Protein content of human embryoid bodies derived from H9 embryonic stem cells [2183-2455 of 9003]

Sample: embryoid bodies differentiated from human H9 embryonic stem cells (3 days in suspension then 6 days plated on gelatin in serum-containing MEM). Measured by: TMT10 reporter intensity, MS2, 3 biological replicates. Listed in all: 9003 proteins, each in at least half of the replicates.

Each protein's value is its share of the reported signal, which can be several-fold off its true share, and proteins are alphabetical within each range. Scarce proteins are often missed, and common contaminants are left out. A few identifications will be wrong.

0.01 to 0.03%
• AARSD1 [Q9BTE6]
• ACOT9 [Q9Y305]
• AIP [O00170]
• ALMS1 [Q8TCU4]
• ANKHD1 [Q8IWZ3]
• ANXA4 [P09525]
• ARHGEF1 [Q92888]
• ARPC4 [P59998]
• ARVCF [O00192]
• ASAH1 [Q13510]
• ATP1A2 [P50993]
• ATP5PF [P18859]
• BAZ1A [Q9NRL2]
• BCAR1 [P56945]
• BLM [P54132]
• BRD7 [Q9NPI1]
• BROX [Q5VW32]
• BUB1 [O43683]
• CAMSAP2 [Q08AD1]
• CAPNS1 [P04632]
• CCN1 [O00622]
• CD44 [P16070]
• CDC42 [P60953]
• CDCA7L [Q96GN5]
• CDK9 [P50750]
• CENPV [Q7Z7K6]
• CEP131 [Q9UPN4]
• CHMP1A [Q9HD42]
• CHMP1B [Q7LBR1]
• CHMP7 [Q8WUX9]
• CNBP [P62633]
• CNPY3 [Q9BT09]
• COL6A2 [P12110]
• CSNK1E [P49674]
• CSNK2A2 [P19784]
• CSTF1 [Q05048]
• CTDP1 [Q9Y5B0]
• CTSB [P07858]
• CUX1 [P39880]
• CYC1 [P08574]
• CYP51A1 [Q16850]
• CZIB [Q9NWV4]
• DBT [P11182]
• DCPS [Q96C86]
• DCTD [P32321]
• DCTN3 [O75935]
• DDX56 [Q9NY93]
• DECR1 [Q16698]
• DHTKD1 [Q96HY7]
• DHX37 [Q8IY37]
• DIMT1 [Q9UNQ2]
• DMAP1 [Q9NPF5]
• DNAAF5 [Q86Y56]
• DNAJB6 [O75190]
• DPM1 [O60762]
• DYNLL1 [P63167]
• EIF2B4 [A0A087WTA5]
• EIF4E [P06730]
• ELOB [Q15370]
• EMILIN2 [Q9BXX0]
• EPHX2 [P34913]
• ERGIC1 [Q969X5]
• ERO1A [Q96HE7]
• ESYT2 [A0FGR8]
• EWSR1 [Q01844]
• EXOSC9 [Q06265]
• FAH [P16930]
• FAM114A2 [Q9NRY5]
• FAM50A [Q14320]
• FAM98A [Q8NCA5]
• FAM98B [Q52LJ0]
• FDXR [P22570]
• FRG1 [Q14331]
• FXR2 [P51116]
• GABPA [Q06546]
• GAR1 [Q9NY12]
• GBA1 [P04062]
• GGA2 [Q9UJY4]
• GIGYF1 [O75420]
• GORASP2 [Q9H8Y8]
• GPKOW [Q92917]
• GSTO1 [P78417]
• GTPBP6 [O43824]
• GULP1 [Q9UBP9]
• HAT1 [O14929]
• HEPH [Q9BQS7]
• HGS [O14964]
• HM13 [Q8TCT9]
• HNRNPH2 [P55795]
• HOOK3 [Q86VS8]
• HPF1 [Q9NWY4]
• HSD17B12 [Q53GQ0]
• HSD17B2 [P37059]
• HSPA2 [P54652]
• HSPBP1 [Q9NZL4]
• HSPE1 [P61604]
• IGFBP2 [P18065]
• IKBIP [Q70UQ0]
• INPP5B [P32019]
• IQSEC1 [Q6DN90]
• ITGB5 [P18084]
• KAT8 [Q9H7Z6]
• KDM2B [Q8NHM5]
• KIF20B [Q96Q89]
• KIFC1 [Q9BW19]
• KLC4 [Q9NSK0]
• KMT2D [O14686]
• KPNA1 [P52294]
• LANCL1 [O43813]
• LIMCH1 [Q9UPQ0]
• LIN28B [A0A1B0GVD3]
• LOXL2 [Q9Y4K0]
• LPCAT1 [Q8NF37]
• LSM14B [Q9BX40]
• LSM4 [Q9Y4Z0]
• LYPLA1 [O75608]
• MAGED1 [Q9Y5V3]
• MAP3K4 [Q9Y6R4]
• MAPRE2 [Q15555]
• ME1 [P48163]
• ME3 [Q16798]
• MFAP1 [P55081]
• MID1 [O15344]
• MIX23 [Q4VC31]
• MME [P08473]
• MMP14 [P50281]
• MRPL44 [Q9H9J2]
• MTCH1 [Q9NZJ7]
• MTPN [P58546]
• MYCBP2 [O75592]
• MYL9 [P24844]
• NACC1 [Q96RE7]
• NAP1L4 [Q99733]
• NARS2 [Q96I59]
• NCDN [Q9UBB6]
• NDC1 [Q9BTX1]
• NDUFB10 [O96000]
• NEDD1 [Q8NHV4]
• NIF3L1 [Q9GZT8]
• NKRF [O15226]
• NKTR [P30414]
• NOC3L [Q8WTT2]
• NOL9 [Q5SY16]
• NOTCH3 [Q9UM47]
• NSRP1 [Q9H0G5]
• NTPCR [Q9BSD7]
• NUCKS1 [Q9H1E3]
• NUP35 [Q8NFH5]
• NUP62 [P37198]
• NVL [O15381]
• OSBPL3 [Q9H4L5]
• P3H3 [Q8IVL6]
• PAF1 [Q8N7H5]
• PAIP1 [Q9H074]
• PAK1 [Q13153]
• PARVA [Q9NVD7]
• PDCD10 [Q9BUL8]
• PDCL3 [Q9H2J4]
• PFDN5 [Q99471]
• PGP [A6NDG6]
• PHF23 [Q9BUL5]
• PIN4 [Q9Y237]
• PKN2 [Q16513]
• PLD3 [Q8IV08]
• PLK1 [P53350]
• PLOD2 [O00469]
• PML [P29590]
• PMVK [Q15126]
• PNKP [Q96T60]
• POGLUT1 [Q8NBL1]
• POGLUT2 [Q6UW63]
• POLA2 [Q14181]
• POU2F1 [P14859]
• PPIE [Q9UNP9]
• PPM1A [P35813]
• PRKAR2B [P31323]
• PRKRA [O75569]
• PRPF38A [Q8NAV1]
• PRPSAP1 [Q14558]
• PSMB4 [P28070]
• PSMD8 [P48556]
• PSMG2 [Q969U7]
• PTCD3 [Q96EY7]
• PUDP [Q08623]
• PWP1 [Q13610]
• PXN [P49023]
• PYM1 [Q9BRP8]
• QRICH1 [Q2TAL8]
• RAB18 [Q9NP72]
• RAB2A [P61019]
• RAB5C [P51148]
• RALA [P11233]
• RBM19 [Q9Y4C8]
• RBM3 [P98179]
• RBM6 [P78332]
• RCC1 [P18754]
• RDH11 [Q8TC12]
• RELCH [Q9P260]
• RICTOR [Q6R327]
• RMDN3 [Q96TC7]
• RP2 [O75695]
• RPL38 [P63173]
• RPS14 [P62263]
• RPS20 [P60866]
• RPS27L [Q71UM5]
• SAAL1 [Q96ER3]
• SALL1 [Q9NSC2]
• SCAF8 [Q9UPN6]
• SDF4 [Q9BRK5]
• SDK2 [Q58EX2]
• SEC23B [Q15437]
• SEC24D [O94855]
• SEPHS1 [P49903]
• SEPTIN8 [Q92599]
• SH3BP4 [Q9P0V3]
• SIPA1L1 [O43166]
• SKP1 [P63208]
• SLAIN2 [Q9P270]
• SLC12A2 [P55011]
• SLC16A1 [P53985]
• SLC25A22 [Q9H936]
• SLC44A2 [Q8IWA5]
• SLMAP [Q14BN4]
• SNAP23 [O00161]
• SNRPD3 [P62318]
• SNU13 [P55769]
• SNX27 [Q96L92]
• SNX4 [O95219]
• SOD2 [P04179]
• SPCS2 [Q15005]
• SPTLC1 [O15269]
• SRM [P19623]
• SRRM1 [Q8IYB3]
• SRSF2 [Q01130]
• SRSF4 [Q08170]
• SSBP1 [Q04837]
• STAG1 [Q8WVM7]
• STAMBP [O95630]
• STUB1 [Q9UNE7]
• STX7 [O15400]
• SUCLG1 [P53597]
• SYNE1 [Q8NF91]
• TAF6 [P49848]
• TBL2 [Q9Y4P3]
• TMEM214 [Q6NUQ4]
• TMEM43 [Q9BTV4]
• TMF1 [P82094]
• TMX1 [Q9H3N1]
• TNPO3 [Q9Y5L0]
• TRIM2 [Q9C040]
• TRIP10 [Q15642]
• TRNT1 [Q96Q11]
• TSC2 [P49815]
• TTC27 [Q6P3X3]
• TUBGCP3 [Q96CW5]
• UBQLN4 [Q9NRR5]
• UCHL5 [Q9Y5K5]
• USP34 [Q70CQ2]
• USP8 [P40818]
• VCPIP1 [Q96JH7]
• VPS18 [Q9P253]
• VPS33A [Q96AX1]
• VPS36 [Q86VN1]
• VPS4B [O75351]
• VWA8 [A3KMH1]
• WDFY1 [Q8IWB7]
• XRCC1 [P18887]
• XRN1 [Q8IZH2]
• YWHAB [P31946]
• ZFYVE16 [Q7Z3T8]
• ZMAT2 [Q96NC0]
• ZNF423 [Q2M1K9]
• ZNF609 [O15014]